## Pdgfa Platelet-derived growth factor subunit A, Mus musculus [P20033]

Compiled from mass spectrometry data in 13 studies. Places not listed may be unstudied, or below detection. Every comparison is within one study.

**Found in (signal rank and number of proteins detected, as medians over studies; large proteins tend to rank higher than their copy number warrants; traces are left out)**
* cerebrospinal fluid | no. 550 of 1600 (2 studies, 490 to 620)
* blood plasma | no. 1400 of 2400 (1 study)
* thoracic aorta | no. 4000 of 7900 (1 study)
* cortical neurons | no. 5100 of 8600 (1 study)
* cultured microglia | no. 4700 of 7000 (1 study)
* microglia | no. 5400 of 8500 (2 studies, 5100 to 5700)
* brain | no. 5800 of 8300 (1 study)

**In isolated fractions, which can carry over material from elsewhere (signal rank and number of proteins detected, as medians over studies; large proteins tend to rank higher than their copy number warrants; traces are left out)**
* 9091 pancreatic cancer cells, culture medium | no. 620 of 2700 (1 study)

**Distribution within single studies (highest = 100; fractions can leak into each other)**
* fractions of 4T1 cells: motile vesicles 100, small extracellular vesicles 60, 2800 g pellet 27, blebbisomes 17, down to large extracellular vesicles 16

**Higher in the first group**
* mouse Hepa1-6 hepatoma cells; 6-AN/Cys@ZIF-8 (24 h) vs untreated: 3.3× (n=4)
* cultured primary mouse mast cells; IgE and IL-33 vs untreated: 1.5× (n=4)

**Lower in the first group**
* secreted proteins in concentrated culture supernatant of mouse 9091 pancreatic cancer cells; trametinib plus nintedanib (3 days) vs untreated: 17× (n=3)
* secreted proteins in concentrated culture supernatant of mouse 9091 pancreatic cancer cells; trametinib plus nintedanib (7 days) vs untreated: 12× (n=3)

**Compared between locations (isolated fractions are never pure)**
* extracellular vesicles from mouse 4T1 breast cancer cells; MoVes vs small EVs: 1.9× higher (n=3)
* extracellular vesicles from mouse 4T1 breast cancer cells; MoVes vs large EVs: 5.6× higher (n=3)